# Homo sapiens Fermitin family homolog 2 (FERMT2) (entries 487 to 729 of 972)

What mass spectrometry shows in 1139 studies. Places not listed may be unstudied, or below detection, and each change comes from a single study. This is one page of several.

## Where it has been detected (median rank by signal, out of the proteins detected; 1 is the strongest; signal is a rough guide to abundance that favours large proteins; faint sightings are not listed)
- H292 cells [no. 1100 of 1700 (1 study)]
- hepatocyte spheroids [no. 1500 of 3200 (3 studies, 1200 to 1800)]
- ACHN cells [no. 1600 of 3400 (1 study)]
- lung alveoli [no. 1100 of 1700 (1 study)]
- skeletal muscle [no. 1500 of 2800 (10 studies, middle half 1000 to 1600)]
- NCI-H292 cells [no. 2100 of 6000 (1 study)]
- THP-1 macrophages [no. 2000 of 5200 (6 studies, 1400 to 3100)]
- endometrium [no. 1700 of 4000 (1 study)]
- Merkel cell carcinoma xenograft tumor (Homo sapiens with Mus musculus) [no. 2900 of 11000 (1 study)]
- pancreatic cancer cells [no. 2200 of 6300 (3 studies, 440 to 3000)]
- ACH-3P cells [no. 1400 of 2600 (1 study)]
- Calu-3 cells (Homo sapiens with Severe acute respiratory syndrome coronavirus 2) [no. 2400 of 7400 (4 studies, 1400 to 3500)]
- glioblastoma stem cells [no. 1600 of 3400 (1 study)]
- H441 cells [no. 2500 of 7700 (2 studies, 2100 to 2900)]
- Huh7 xenograft tumor (Homo sapiens with Mus musculus) [no. 1900 of 4400 (1 study)]
- NCI-H23 cells [no. 2200 of 6100 (2 studies, 2100 to 2400)]
- brainstem organoids [no. 1600 of 3000 (1 study)]
- SK-BR-3 cells [no. 1900 of 4400 (2 studies, 1700 to 2000)]
- A375 cells [no. 2200 of 5900 (12 studies, middle half 1900 to 2900)]
- teratoma [no. 1700 of 3400 (1 study)]
- dentate gyrus [no. 2000 of 4900 (1 study)]
- NALM-6 cells [no. 2600 of 8100 (1 study)]
- A673 cells [no. 2200 of 5900 (2 studies, 1300 to 3100)]
- blood platelets [no. 1800 of 3700 (2 studies, 1700 to 1900)]
- pancreatic tumor epithelium [no. 1600 of 3200 (1 study)]
- trophoblast stem cells [no. 2100 of 5200 (2 studies, 1900 to 2300)]
- SW480 cells [no. 2500 of 7400 (6 studies, 1700 to 4300)]
- cerebral organoids [no. 2200 of 5400 (7 studies, 940 to 2300)]
- jejunal mucosa [no. 2400 of 6400 (1 study)]
- SUIT-2 cells [no. 1300 of 2100 (1 study)]
- OECM-1 cells [no. 2400 of 6700 (1 study)]
- SF188 cells [no. 1600 of 2800 (1 study)]
- middle temporal gyrus [no. 1700 of 3200 (1 study)]
- ReN-derived astrocytes [no. 1400 of 2300 (1 study)]
- intestine [no. 1400 of 2200 (1 study)]
- HCT116 cells [no. 2300 of 5800 (25 studies, middle half 1700 to 3100)]
- substantia nigra [no. 2100 of 5000 (2 studies, 2000 to 2300)]
- Burkitt lymphoma tumor [no. 2100 of 4900 (1 study)]
- HCC1937 cells [no. 1900 of 4100 (1 study)]
- naive pluripotent stem cells [no. 2000 of 4300 (1 study)]
- Huh-7 Lunet cells [no. 1600 of 2700 (1 study)]
- choroid plexus organoids [no. 2400 of 6300 (1 study)]
- sensorimotor cortex [no. 1700 of 3200 (1 study)]
- LNCaP AI cells [no. 2500 of 6700 (1 study)]
- pancreatic islets [no. 2100 of 4700 (3 studies, 1400 to 2700)]
- KYSE-270 cells [no. 2800 of 8300 (1 study)]
- HepaRG cells [no. 1500 of 2300 (2 studies, 1400 to 1500)]
- Purkinje cells [no. 1800 of 3400 (1 study)]
- oral squamous cell carcinoma [no. 2100 of 4600 (1 study)]
- pelvis [no. 2300 of 5400 (1 study)]
- microglia [no. 2700 of 7200 (1 study)]
- QH cells [no. 1900 of 3500 (1 study)]
- temporal cortex [no. 2200 of 4800 (2 studies, 2100 to 2300)]
- iPSC-derived midbrain dopaminergic neurons [no. 2600 of 6800 (2 studies, 1400 to 3800)]
- ECRF24 cells [no. 1800 of 3300 (1 study)]
- transplanted colon organoids [no. 2200 of 4700 (1 study)]
- RMG-1 cells [no. 1600 of 2500 (1 study)]
- cortical neurons [no. 1500 of 2200 (1 study)]
- epithelium overlying fibroblastic foci [no. 1600 of 2500 (1 study)]
- vertebra bone marrow [no. 2300 of 5400 (1 study)]
- BT-20 cells [no. 2900 of 8100 (1 study)]
- SU.86.86 cells [no. 2900 of 7900 (1 study)]
- soleus muscle [no. 2200 of 4700 (2 studies, 1300 to 3100)]
- iPSC-derived macrophages [no. 2400 of 5300 (3 studies, 1100 to 4800)]
- pluripotent stem cell-derived neurons [no. 2100 of 4100 (1 study)]
- MelJuSo cells [no. 2300 of 5000 (2 studies, 2200 to 2500)]
- head and neck squamous cell carcinoma tumor [no. 3100 of 9200 (1 study)]
- medulloblastoma tumor [no. 3000 of 8300 (1 study)]
- low-grade serous ovarian carcinoma cell lines [no. 2400 of 5500 (1 study)]
- melanoma [no. 2800 of 7300 (3 studies, 1000 to 2800)]
- BT-474 cells [no. 2500 of 5600 (3 studies, 2300 to 3600)]
- pancreatic stellate cells [no. 2200 of 4200 (1 study)]
- Calu-3 cells [no. 2900 of 7400 (2 studies, 2200 to 3600)]
- SU-DIPGXIII cells [no. 1700 of 2600 (1 study)]
- HaCaT cells [no. 3100 of 8400 (3 studies, 1800 to 4100)]
- medulla oblongata [no. 1800 of 2900 (1 study)]
- platelets [no. 2000 of 3500 (2 studies)]
- HEK293A cells [no. 2200 of 4400 (1 study)]
- COR-L24 cells [no. 3200 of 8500 (1 study)]
- A375R cells [no. 2600 of 5600 (1 study)]
- HPAF-II cells [no. 2400 of 4900 (1 study)]
- PEO1 cells [no. 2800 of 6300 (1 study)]
- Capan-2 cells [no. 2400 of 4900 (1 study)]
- RH36 cells [no. 2300 of 4300 (1 study)]
- A549-ACE2 cells (Homo sapiens with Severe acute respiratory syndrome-related coronavirus) [no. 2600 of 5700 (1 study)]
- Jurkat cells [no. 3000 of 7100 (8 studies, middle half 2300 to 3800)]
- Panc-1 cells [no. 2800 of 6600 (5 studies, 1500 to 3200)]
- pelvis bone marrow [no. 2600 of 5500 (1 study)]
- OVCAR-3 cells [no. 3300 of 8700 (2 studies, 2200 to 4500)]
- SK-HEP-1 cells [no. 2100 of 3600 (1 study)]
- SUP-T1 cells [no. 2000 of 3100 (1 study)]
- SW480 and SW620 cells [no. 2200 of 3700 (1 study)]
- exocrine pancreas [no. 2800 of 5800 (2 studies, 2500 to 3100)]
- TT cells [no. 3300 of 8100 (1 study)]
- occipital cortex [no. 2300 of 3800 (1 study)]
- RERF-LC-KJ cells [no. 2100 of 3300 (1 study)]
- skin tumor [no. 3000 of 6500 (1 study)]
- iPSC-derived dopaminergic neurons [no. 3500 of 8800 (1 study)]
- K562 cells [no. 3400 of 8200 (4 studies, 2200 to 5200)]
- colon cancer cells [no. 3000 of 6100 (1 study)]
- double-positive cells [no. 2900 of 5800 (1 study)]
- LNCaP cells [no. 3000 of 6300 (5 studies, 1300 to 3800)]
- vertebra [no. 2900 of 5700 (1 study)]
- cultured cancer cells [no. 3600 of 8300 (1 study)]
- MDA-MB-415 cells [no. 2500 of 4000 (1 study)]
- stem cell-derived islets [no. 2700 of 4700 (1 study)]
- C3A cells [no. 2400 of 3400 (1 study)]
- colorectal adenoma [no. 2900 of 5200 (2 studies, 2500 to 3300)]
- HK-2 cells [no. 2800 of 4600 (2 studies, 2600 to 2900)]
- BeWo b30 cells [no. 2600 of 4000 (1 study)]
- HT-29 cells [no. 3500 of 7500 (1 study)]
- HD-MB03 cells [no. 2800 of 4300 (2 studies, 2200 to 3300)]
- parietal cortex [no. 2600 of 3700 (1 study)]
- neurons [no. 3200 of 5800 (1 study)]
- N/TERT keratinocytes [no. 2900 of 4700 (1 study)]
- prostate cancer organoids [no. 3600 of 7100 (1 study)]
- tonsil [no. 3000 of 5000 (1 study)]
- RKO cells [no. 3500 of 6700 (2 studies, 3500 to 3600)]
- VL-17A cells [no. 3400 of 6100 (1 study)]
- OKF6/TERT1 cells [no. 2800 of 4100 (1 study)]
- brain organoids (Homo sapiens with Oropouche virus) [no. 3200 of 5200 (1 study)]
- OV231 cells [no. 3900 of 7200 (1 study)]
- HBEC3-KT cells [no. 3100 of 4600 (1 study)]
- colon goblet cells [no. 3800 of 6800 (1 study)]
- A431 cells [no. 4200 of 7900 (1 study)]
- LS180 cells [no. 5000 of 11000 (1 study)]
- SW1463 cells [no. 4500 of 8600 (1 study)]
- SW620 cells [no. 4000 of 6800 (3 studies, 2200 to 4400)]
- EGI-1 cells [no. 3700 of 5800 (1 study)]
- gastric cancer cell lines [no. 4300 of 7500 (1 study)]
- peripheral blood mononuclear cells [no. 3900 of 6300 (1 study)]
- MV4-11 cells [no. 4300 of 7400 (1 study)]
- MD55A3 cells [no. 4400 of 7700 (1 study)]
- sperm [no. 4300 of 6800 (2 studies, 3300 to 5200)]
- OPM-2 cells [no. 4700 of 8100 (1 study)]
- lymphoma cell lines [no. 5700 of 9100 (1 study)]
- SEM cells [no. 5500 of 8100 (1 study)]

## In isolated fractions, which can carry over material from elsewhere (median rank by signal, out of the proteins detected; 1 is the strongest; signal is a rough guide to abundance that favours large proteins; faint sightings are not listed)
- C-33 A cells, cytoplasm [no. 5 of 2300 (1 study)]
- skin fibroblasts, extracellular vesicles [no. 38 of 520 (1 study)]
- appendix, lysosome-enriched fraction [no. 130 of 2100 (1 study)]
- HIPEC cells, extracellular vesicles [no. 130 of 2200 (1 study)]
- iPSC-derived astrocytes, extracellular vesicles [no. 170 of 3600 (1 study)]
- fibroblasts, organelles [no. 260 of 6700 (1 study)]
- fibroblasts, organelles (Homo sapiens with Murine respirovirus) [no. 300 of 6700 (1 study)]
- trophectoderm stem cells, extracellular vesicles [no. 190 of 2300 (1 study)]
- iPSC-derived astrocytes, extracellular vesicles (Homo sapiens with JC polyomavirus) [no. 240 of 3600 (1 study)]
- aorta, anion exchange late peak [no. 150 of 1200 (1 study)]
- aorta, heparin cation exchange peak [no. 180 of 1900 (1 study)]
- HIPEC cells, extracellular vesicles (Homo sapiens with Human betaherpesvirus 5) [no. 210 of 2300 (1 study)]
- fibroblasts, nucleus (Homo sapiens with Murine respirovirus) [no. 360 of 6600 (1 study)]
- fibroblasts, nucleus [no. 360 of 6600 (1 study)]
- H1299 cells, extracellular vesicles [no. 120 of 640 (1 study)]
- aorta, whole extract [no. 160 of 1200 (1 study)]
- HT-1197 cells, amyloid fraction [no. 180 of 1500 (1 study)]
- virions (Human betaherpesvirus 5 with Homo sapiens) [no. 260 of 2800 (1 study)]
- brain microvascular endothelial cells, extracellular vesicles [no. 270 of 2900 (1 study)]
- aorta, anion exchange early peak [no. 210 of 1200 (1 study)]
- myoblasts, membranes [no. 340 of 3000 (1 study)]
- cerebrospinal fluid, extracellular vesicles [no. 130 of 470 (1 study)]
- fibroblasts, cytosol (Homo sapiens with Murine respirovirus) [no. 480 of 5900 (1 study)]
- NB-EBC1 cells, plasma membrane [no. 450 of 5000 (1 study)]
- fibroblasts, cytosol [no. 520 of 6100 (1 study)]
- ARPE-19 cells, early endosomes [no. 340 of 2600 (1 study)]
- vascular smooth muscle cells, extracellular vesicles [no. 420 of 3900 (1 study)]
- liver, low-speed pellet [no. 410 of 3600 (1 study)]
- brain microvessels, microvessels [no. 280 of 1600 (1 study)]
- stem cells from human exfoliated deciduous teeth, culture medium [no. 320 of 2100 (1 study)]
- IMR-90 cells, insoluble fraction [no. 600 of 7300 (1 study)]
- HFFF-TERT fibroblasts, cell surface [no. 300 of 1900 (2 studies, 270 to 340)]
- carotid atherosclerotic plaque, extracellular vesicles [no. 220 of 980 (2 studies, 190 to 260)]
- HUVEC, extracellular matrix deposit [no. 300 of 1700 (1 study)]
- breast adipose tissue, extracellular vesicles [no. 350 of 2300 (1 study)]
- PC-3 cells, membranes [no. 510 of 4600 (1 study)]
- 786-O cells, extracellular vesicles [no. 200 of 690 (1 study)]
- lung, soluble fraction [no. 380 of 2300 (1 study)]
- foreskin fibroblasts, cytoplasm [no. 620 of 5900 (1 study)]
- ARPE-19 cells, extracellular vesicles [no. 340 of 1700 (1 study)]
- MDA-MB-231 cells, sheddome supernatant [no. 370 of 2100 (1 study)]
- PC-3 cells, extracellular vesicles [no. 400 of 2300 (2 studies, 190 to 610)]
- LAPC-4 cells, extracellular vesicles [no. 630 of 5600 (1 study)]
- HEK293T cells, extracellular vesicles [no. 400 of 2100 (3 studies, 280 to 460)]
- naive pluripotent stem cells, chromatin [no. 660 of 5600 (1 study)]
- engineered vascular tissue, ECM-enriched extract (guanidine) [no. 780 of 7800 (1 study)]
- SH-SY5Y cells, plasma membrane [no. 600 of 4600 (1 study)]
- engineered vascular tissue, soluble extract [no. 810 of 8100 (1 study)]
- MDA-MB-231 cells, extracellular vesicles [no. 420 of 2000 (3 studies, 280 to 490)]
- cardiac progenitor cells, extracellular vesicles [no. 300 of 1100 (1 study)]
- HUVEC, culture medium [no. 520 of 3100 (1 study)]
- adipocytes, culture medium [no. 380 of 1600 (1 study)]
- MRC-5 cells, membranes [no. 510 of 2800 (1 study)]
- IMR-90 cells, soluble fraction [no. 820 of 7100 (1 study)]
- PANC-1 cells, extracellular vesicles [no. 500 of 2500 (1 study)]
- NBL-S cells, plasma membrane [no. 690 of 4800 (1 study)]
- spinal cord, synaptoneurosomes [no. 740 of 5500 (1 study)]
- iPSC-derived cortical neurons, insoluble fraction [no. 580 of 3200 (1 study)]
- white matter, extracellular vesicles [no. 610 of 3500 (1 study)]
- U2OS cells, mitochondrial membranes [no. 660 of 3600 (1 study)]
- adipocytes, mitochondria [no. 490 of 2000 (1 study)]
- pancreatic stellate cells, culture medium [no. 530 of 2100 (1 study)]
- cerebral cortex, microvessels [no. 910 of 6100 (1 study)]
- glomerulus, cellular fraction [no. 570 of 2300 (1 study)]
- U2OS cells, mitochondria [no. 550 of 2100 (1 study)]
- BEAS-2B cells, nucleus [no. 730 of 3600 (1 study)]
- MDA-MB-231 cells, culture medium [no. 670 of 3000 (1 study)]
- iPSC-derived astrocytes, culture medium [no. 700 of 3100 (1 study)]
- Huh7 cells, cytoplasm [no. 960 of 5700 (1 study)]
- SK-N-BE(2)-C cells, plasma membrane [no. 890 of 4900 (1 study)]
- rhabdomyosarcoma cells, membranes [no. 850 of 4500 (1 study)]
- ascites, extracellular vesicles [no. 700 of 2900 (1 study)]
- glioblastoma cells, culture medium [no. 620 of 2300 (2 studies, 590 to 660)]
- NLF cells, plasma membrane [no. 890 of 4300 (1 study)]
- HEK293F cells, cytoplasm [no. 1000 of 5700 (1 study)]
- HBEC34-KT cells, culture medium [no. 980 of 5000 (1 study)]
- SH-SY5Y cells, mitochondria [no. 750 of 3000 (1 study)]
- fibroblasts, mitochondria-enriched membranes [no. 770 of 3100 (1 study)]
- kidney organoids, extracellular matrix [no. 840 of 3500 (1 study)]
- Expi293F cells, extracellular vesicles [no. 760 of 2900 (1 study)]
- LNCaP cells, extracellular vesicles [no. 880 of 3800 (1 study)]
- dental pulp stem cells, culture medium [no. 690 of 2300 (1 study)]
- RPE1 cells, chromatin [no. 1000 of 4600 (1 study)]
- BEAS-2B cells, cytoplasm [no. 920 of 3800 (1 study)]
- iPSC-derived cardiac fibroblast matrix, decellularized extracellular matrix [no. 1200 of 5700 (1 study)]
- A549 cells, early endosomes (Homo sapiens with Influenza A virus) [no. 1400 of 7400 (1 study)]
- cancer-associated fibroblasts, culture medium [no. 1000 of 4100 (1 study)]
- Jurkat cells, extracellular vesicles [no. 960 of 3600 (1 study)]
- iPSC-derived motor neurons, synaptosomes [no. 940 of 3300 (1 study)]
- ASC52telo cells, extracellular vesicles [no. 1000 of 3700 (1 study)]
- kidney organoids, cellular fraction [no. 1100 of 4100 (1 study)]
- neuroblastoma xenograft, plasma membrane [no. 1100 of 4400 (1 study)]
- liver, microsomes [no. 1100 of 3800 (1 study)]
- glioblastoma cells, mitochondria-associated membranes [no. 1500 of 7500 (1 study)]
- HEK293 cells, mitochondria [no. 1300 of 5600 (2 studies, 1100 to 1600)]
- SK-N-AS cells, plasma membrane [no. 1300 of 4400 (1 study)]
- angular gyrus, sarkosyl-insoluble fraction [no. 1800 of 7500 (1 study)]

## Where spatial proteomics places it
- cytoplasm [MRC-5 cells, fibroblasts]
- cytosol [NCI-H1975 cells, NCI-H2009 cells, NCI-H727 cells, HFFF2 cells, SGBS adipocytes, SGBS preadipocytes]

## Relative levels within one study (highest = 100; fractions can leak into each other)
- thyroid cancer cells 100, soft tissue cancer cell lines 58, pleura cancer cell lines 46, autonomic ganglia cancer cell lines 41, down to stomach cancer cell lines 7
- hCMEC/D3 cells plasma membrane 100, hCMEC/D3 cells crude membranes 60, HBMEC/ciB cells plasma membrane 45, HBMEC/ciB cells crude membranes 27
- fractions of HEK293 cells: plasma membrane 100, crude membranes 24, whole 5, cytosol 5
- BT-549 cells 100, HCC1937 cells 68, HCC70 cells 62, HCC1187 cells 61, down to HCC1569 cells 31
- HCC38 cells 100, CAL-51 cells 93, MDA-MB-157 cells 72, HCC1143 cells 71, down to MCF7 cells 38
- BT-549 cells 100, MDA-MB-231 cells 67, SUM185PE cells 54, MDA-MB-468 cells 52, down to HCC2157 cells 24
- hepatic stellate cells 100, liver sinusoidal endothelial cells 59, hepatocytes 16, Kupffer cells 6